## Human MAIT cell proteome after 18 h of TCR and IL-12/IL-18 stimulation versus IL-2 alone (rows 1–313 of 627)

MAIT cells from human blood were expanded in IL-2. They were then either left in IL-2 or stimulated for 18 hours with anti-CD3/CD28 beads plus the cytokines IL-12 and IL-18, which mimic antigen receptor engagement and inflammatory signals. Activation is expected to drive MYC-dependent growth programmes, including amino acid uptake and glycolysis, alongside effector cytokine production.

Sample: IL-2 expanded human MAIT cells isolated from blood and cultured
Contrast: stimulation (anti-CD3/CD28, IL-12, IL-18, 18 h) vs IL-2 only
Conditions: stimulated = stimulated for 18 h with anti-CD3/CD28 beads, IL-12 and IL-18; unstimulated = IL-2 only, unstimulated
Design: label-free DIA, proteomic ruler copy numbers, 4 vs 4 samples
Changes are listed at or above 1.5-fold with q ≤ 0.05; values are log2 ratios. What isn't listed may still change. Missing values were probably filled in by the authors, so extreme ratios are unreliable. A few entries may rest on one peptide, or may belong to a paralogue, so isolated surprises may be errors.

Of 5640 proteins compared, 415 were higher and 212 lower in “stimulated” than in “unstimulated”.

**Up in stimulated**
Gene,Accession,Log2 fold change,q
IFNG,P01579,+7.1,0.0005
NOPCHAP1,Q8N5I9,+3.8,0.002
ZBTB32,Q9Y2Y4,+3.8,0.002
LIF,P15018,+3.7,0.001
CCL3,P10147,+3.4,0.007
PIM2,Q9P1W9,+3.0,0.0006
KDM6B,O15054,+2.9,0.0008
GZMB,P10144,+2.9,0.0006
TNF,P01375,+2.8,0.003
TNFRSF9,Q07011,+2.7,0.002
TWSG1,Q9GZX9,+2.7,0.001
ZFAND5,O76080,+2.7,0.008
CD83,Q01151,+2.6,0.001
SLC38A5,Q8WUX1,+2.6,0.002
CD274,Q9NZQ7,+2.6,0.001
ZEB2,O60315,+2.6,0.001
IRF8,Q02556,+2.5,0.002
TNFSF4,P23510,+2.4,0.003
KLRD1,Q13241,+2.3,0.007
ICOS,Q9Y6W8,+2.3,0.0003
TNFRSF25,Q93038,+2.3,0.02
DUSP4,Q13115,+2.3,0.005
ZNF593,O00488,+2.2,0.003
TIMM17A,Q99595,+2.2,0.0009
LARP4,Q71RC2,+2.2,0.0005
LAG3,P18627,+2.2,0.0003
IL2RA,P01589,+2.2,0.002
ZNF267,Q14586,+2.2,0.0005
IFRD1,O00458,+2.1,0.003
SLC39A14,Q15043,+2.0,0.0004
SINHCAF,Q9NP50,+2.0,0.003
IRF4,Q15306,+2.0,0.0004
A1BG,P04217,+2.0,0.02
KCNN4,O15554,+2.0,0.001
MAFF,Q9ULX9,+2.0,0.02
CLUH,O75153,+1.9,0.0008
FRMD4B,Q9Y2L6,+1.9,0.002
LARP1B,Q659C4,+1.8,0.01
SAMSN1,Q9NSI8,+1.8,0.0006
PDCD2L,Q9BRP1,+1.8,0.008
KLF16,Q9BXK1,+1.8,0.002
TWNK,Q96RR1,+1.8,0.02
PSMB5,P28074,+1.8,0.0007
TFRC,P02786,+1.8,0.0005
HPDL,Q96IR7,+1.8,0.0007
DDX21,Q9NR30,+1.8,0.0005
CDK6,Q00534,+1.7,0.0004
JUNB,P17275,+1.7,0.005
GZMH,P20718,+1.7,0.01
UBE2S,Q16763,+1.6,0.0007
IFRD2,Q12894,+1.6,0.002
CTLA4,P16410,+1.6,0.004
ZFP36L1,Q07352,+1.6,0.0003
NT5DC3,Q86UY8,+1.6,0.02
NAF1,Q96HR8,+1.6,0.005
STARD4,Q96DR4,+1.6,0.005
EEF1AKMT4,P0DPD7,+1.6,0.0005
NUFIP2,Q7Z417,+1.6,0.0005
ICAM1,P05362,+1.6,0.001
UCK2,Q9BZX2,+1.5,0.001
ATF3,P18847,+1.5,0.0005
NPM3,O75607,+1.5,0.0007
TBX21,Q9UL17,+1.5,0.0004
AKAP1,Q92667,+1.5,0.004
NOLC1,Q14978,+1.5,0.0005
ALAS1,P13196,+1.5,0.001
ECE1,P42892,+1.5,0.0008
TDG,Q13569,+1.5,0.0008
FOSL2,P15408,+1.5,0.008
LRRC28,Q86X40,+1.5,0.002
PRDM1,O75626,+1.5,0.003
BATF,Q16520,+1.5,0.003
CEBPB,P17676,+1.5,0.0008
SPTY2D1,Q68D10,+1.5,0.0006
KPNA2,P52292,+1.4,0.0001
SLC7A1,P30825,+1.4,0.009
UBE2T,Q9NPD8,+1.4,0.007
RPL22L1,Q6P5R6,+1.4,0.003
CD55,P08174,+1.4,0.0005
DESI1,Q6ICB0,+1.4,0.007
NR4A3,Q92570,+1.4,0.001
RSL24D1,Q9UHA3,+1.4,0.0003
MORF4L2,Q15014,+1.4,0.002
NOTCH1,P46531,+1.4,0.05
ESF1,Q9H501,+1.4,0.003
SLX9,Q9NSI2,+1.4,0.003
RABGGTB,P53611,+1.3,0.0007
SLC1A5,Q15758,+1.3,0.0005
SRSF8,Q9BRL6,+1.3,0.02
NOP53,Q9NZM5,+1.3,0.004
HMGCS1,Q01581,+1.3,0.0007
ZC3H8,Q8N5P1,+1.3,0.001
NOB1,Q9ULX3,+1.3,0.0004
ZBTB9,Q96C00,+1.3,0.01
PANK3,Q9H999,+1.3,0.002
ECD,O95905,+1.3,0.001
RRP15,Q9Y3B9,+1.3,0.0004
AEBP2,Q6ZN18,+1.2,0.005
LMNA,P02545,+1.2,0.001
NSA2,O95478,+1.2,0.0006
PIGO,Q8TEQ8,+1.2,0.003
GPATCH4,Q5T3I0,+1.2,0.002
AK6,Q9Y3D8,+1.2,0.0004
RDH10,Q8IZV5,+1.2,0.0009
TFB2M,Q9H5Q4,+1.2,0.001
NAMPT,P43490,+1.2,0.0008
NOP16,Q9Y3C1,+1.2,0.0007
CCDC86,Q9H6F5,+1.2,0.0007
RIOK2,Q9BVS4,+1.2,0.002
WDR43,Q15061,+1.2,0.0005
NFAT5,O94916,+1.2,0.001
NOTCH2,Q04721,+1.1,0.009
EIF1,P41567,+1.1,0.002
CDC123,O75794,+1.1,0.0008
WDR74,Q6RFH5,+1.1,0.0004
BYSL,Q13895,+1.1,0.0007
GNL2,Q13823,+1.1,0.0004
TSR3,Q9UJK0,+1.1,0.007
YRDC,Q86U90,+1.1,0.0008
PABPC3,Q9H361,+1.1,0.01
WDR12,Q9GZL7,+1.1,0.0008
C8orf33,Q9H7E9,+1.1,0.0007
BTF3,P20290,+1.1,0.0007
SATB1,Q01826,+1.1,0.003
IRF2BP2,Q7Z5L9,+1.1,0.0009
ETNK1,Q9HBU6,+1.1,0.0009
CDK4,P11802,+1.1,0.004
NFIL3,Q16649,+1.1,0.01
PPAN,Q9NQ55,+1.1,0.0007
PNO1,Q9NRX1,+1.1,0.0004
ADAM19,Q9H013,+1.1,0.001
TRAF4,Q9BUZ4,+1.1,0.008
YBX3,P16989,+1.1,0.0008
SCD,O00767,+1.1,0.003
MTHFD2,P13995,+1.1,0.0005
DPH2,Q9BQC3,+1.1,0.002
CDCA7L,Q96GN5,+1.1,0.008
SRXN1,Q9BYN0,+1.1,0.0007
TXNL4B,Q9NX01,+1.1,0.001
YBX1,P67809,+1.1,0.003
TMEM208,Q9BTX3,+1.0,0.05
SLC25A33,Q9BSK2,+1.0,0.004
DHPS,P49366,+1.0,0.001
ARID3B,Q8IVW6,+1.0,0.0003
SLC43A3,Q8NBI5,+1.0,0.005
FNDC3A,Q9Y2H6,+1.0,0.01
ZNF280C,Q8ND82,+1.0,0.002
RIOK1,Q9BRS2,+1.0,0.01
UBIAD1,Q9Y5Z9,+1.0,0.0007
MLF2,Q15773,+1.0,0.003
UBE2G2,P60604,+1.0,0.004
TNFAIP8,O95379,+1.0,0.002
CTU1,Q7Z7A3,+1.0,0.004
TXLNG,Q9NUQ3,+1.0,0.0007
CFLAR,O15519,+1.0,0.004
NOP2,P46087,+1.0,0.0005
RFK,Q969G6,+1.0,0.02

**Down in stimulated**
Gene,Protein id,Log2 fold change,q
SPOCK2,Q92563,-3.2,0.0001
CCL5,P13501,-2.7,0.0004
PDCD4,Q53EL6,-2.2,0.0005
CDKN1B,P46527,-2.1,0.0007
DAPK2,Q9UIK4,-2.0,0.02
GATA3,P23771,-2.0,0.01
GNLY,P22749,-2.0,0.0004
CCNB1,P14635,-2.0,0.03
HPSE,Q9Y251,-2.0,0.002
TPP1,O14773,-1.8,0.0009
CD84,Q9UIB8,-1.8,0.0009
EEIG1,Q5T9C2,-1.8,0.006
SCPEP1,Q9HB40,-1.7,0.002
ING1,Q9UK53,-1.7,0.05
CTSA,P10619,-1.6,0.0005
CXCR4,P61073,-1.6,0.0008
LPIN2,Q92539,-1.5,0.003
PPT1,P50897,-1.4,0.0007
CTSZ,Q9UBR2,-1.4,0.0007
CLIC3,O95833,-1.4,0.004
LAPTM5,Q13571,-1.4,0.004
SRGN,P10124,-1.3,0.01
HECTD4,Q9Y4D8,-1.3,0.03
BID,P55957,-1.3,0.002
KLF13,Q9Y2Y9,-1.3,0.001
IL4I1,Q96RQ9,-1.2,0.0008
CXCR6,O00574,-1.2,0.003
PBXIP1,Q96AQ6,-1.2,0.0007
NR2C2,P49116,-1.2,0.03
SORL1,Q92673,-1.2,0.01
CD96,P40200,-1.2,0.002
TNIP1,Q15025,-1.1,0.0005
RIPOR2,Q9Y4F9,-1.1,0.009
FTH1,P02794,-1.1,0.005
TOM1,O60784,-1.1,0.001
ITK,Q08881,-1.1,0.003
TNFSF14,O43557,-1.1,0.002
CD8A,P01732,-1.1,0.001
TSPAN14,Q8NG11,-1.1,0.0007
LIMD2,Q9BT23,-1.1,0.0006
BCL2L11,O43521,-1.1,0.007
DOP1B,Q9Y3R5,-1.1,0.02
CIC,Q96RK0,-1.1,0.02
CTSD,P07339,-1.1,0.0007
TRANK1,O15050,-1.1,0.001
CTSW,P56202,-1.0,0.001
TXNIP,Q9H3M7,-1.0,0.0004
FTL,P02792,-1.0,0.0005
CBX7,O95931,-1.0,0.009
AAMDC,Q9H7C9,-1.0,0.004
IGFLR1,Q9H665,-1.0,0.001
CD6,P30203,-1.0,0.001
SMPD1,P17405,-1.0,0.03
JAK1,P23458,-1.0,0.001
MVB12B,Q9H7P6,-1.0,0.01
RCSD1,Q6JBY9,-1.0,0.001
CTSB,P07858,-1.0,0.001
PHACTR2,O75167,-1.0,0.02
IRF2,P14316,-1.0,0.002
HSPB1,P04792,-1.0,0.004
CST7,O76096,-1.0,0.0009
CTSH,P09668,-1.0,0.001
IDUA,P35475,-1.0,0.003
TRBV6-4,A0A1B0GX49,-0.9,0.0008
ANTXR2,P58335,-0.9,0.007
PLD3,Q8IV08,-0.9,0.001
SLA2,Q9H6Q3,-0.9,0.004
AHNAK,Q09666,-0.9,0.0009
SNX20,Q7Z614,-0.9,0.0005
MANBA,O00462,-0.9,0.003
IDS,P22304,-0.9,0.001
STMN1,P16949,-0.9,0.002
LAIR1,Q6GTX8,-0.9,0.001
SMAD3,P84022,-0.9,0.0007
CD8B,P10966,-0.9,0.002
DNAJB2,P25686,-0.9,0.0007
PLA2G15,Q8NCC3,-0.9,0.001
MBP,P02686,-0.9,0.02
ITGAM,P11215,-0.9,0.002
HMOX1,P09601,-0.9,0.001
Q6ZSR9,Q6ZSR9,-0.9,0.001
FRMD8,Q9BZ67,-0.9,0.04
GZMK,P49863,-0.9,0.001
CASP7,P55210,-0.9,0.001
SASH3,O75995,-0.9,0.0005
NUSAP1,Q9BXS6,-0.9,0.003
CTBS,Q01459,-0.8,0.001
HAVCR2,Q8TDQ0,-0.8,0.008
SLAMF6,Q96DU3,-0.8,0.001
GZMM,P51124,-0.8,0.005
CD59,P13987,-0.8,0.005
FGD3,Q5JSP0,-0.8,0.002
OPTN,Q96CV9,-0.8,0.0005
SLC44A2,Q8IWA5,-0.8,0.003
ACP5,P13686,-0.8,0.002
STAT2,P52630,-0.8,0.001
ITGB7,P26010,-0.8,0.0006
SDC4,P31431,-0.8,0.009
ENTPD1,P49961,-0.8,0.0007
DNASE2,O00115,-0.8,0.002
ADA2,Q9NZK5,-0.8,0.004
AOAH,P28039,-0.8,0.003
IFITM2,Q01629,-0.8,0.004
UBASH3A,P57075,-0.8,0.003
GLB1,P16278,-0.8,0.001
TMIGD2,Q96BF3,-0.8,0.005
CCR2,P41597,-0.8,0.004
ARSA,P15289,-0.8,0.002
NPC2,P61916,-0.8,0.0004
GZMA,P12544,-0.8,0.002
JAML,Q86YT9,-0.8,0.001
CD37,P11049,-0.8,0.001
SPTBN1,Q01082,-0.8,0.0007
IFI30,P13284,-0.8,0.01
H1-10,Q92522,-0.8,0.001
SEMA4D,Q92854,-0.8,0.002
SENP7,Q9BQF6,-0.8,0.003
PRCP,P42785,-0.8,0.002
TYK2,P29597,-0.8,0.001
CYTIP,O60759,-0.8,0.002
CTSS,P25774,-0.8,0.0007
APOBEC3B,Q9UH17,-0.8,0.01
CIB1,Q99828,-0.8,0.0008
GNS,P15586,-0.7,0.002
SIRPG,Q9P1W8,-0.7,0.001
LSP1,P33241,-0.7,0.002
ATF2,P15336,-0.7,0.002
TRAC/TRA,P01848,-0.7,0.007
ANXA1,P04083,-0.7,0.0007
TLE1,Q04724,-0.7,0.01
SIGIRR,Q6IA17,-0.7,0.01
GFAP,P14136,-0.7,0.01
TMC6,Q7Z403,-0.7,0.004
PLXND1,Q9Y4D7,-0.7,0.007
FYCO1,Q9BQS8,-0.7,0.009
PLXNC1,O60486,-0.7,0.009
HEXA,P06865,-0.7,0.002
TRAV1-2,A0A0B4J238,-0.7,0.004
SPN,P16150,-0.7,0.002
P2RX4,Q99571,-0.7,0.002
DNPH1,O43598,-0.7,0.002
NEU1,Q99519,-0.7,0.03
PLS3,P13797,-0.7,0.01
GGH,Q92820,-0.7,0.001
SLA,Q13239,-0.7,0.01
CYHR1,Q6ZMK1,-0.7,0.003
CLIC5,Q9NZA1,-0.7,0.01
ITGA4,P13612,-0.7,0.0006
PTPRJ,Q12913,-0.7,0.001
TBC1D22A,Q8WUA7,-0.7,0.01
NAGLU,P54802,-0.7,0.004
PDE4A,P27815,-0.7,0.006
PECAM1,P16284,-0.7,0.05
SKAP1,Q86WV1,-0.7,0.003
ZYX,Q15942,-0.7,0.001
SGSH,P51688,-0.7,0.02

Effector and activation proteins rise with stimulation: interferon gamma, TNF, CCL3, granzyme B, and the activation receptors 4-1BB (TNFRSF9), ICOS, CD83 and PD-L1. The amino acid transporter SLC38A5 also increases. Lysosomal proteins such as cathepsins, CTSA and PPT1 tend to fall, and so do quiescence-associated proteins such as PDCD4 and p27 (CDKN1B). The stored chemokine CCL5 also falls, likely through release on activation.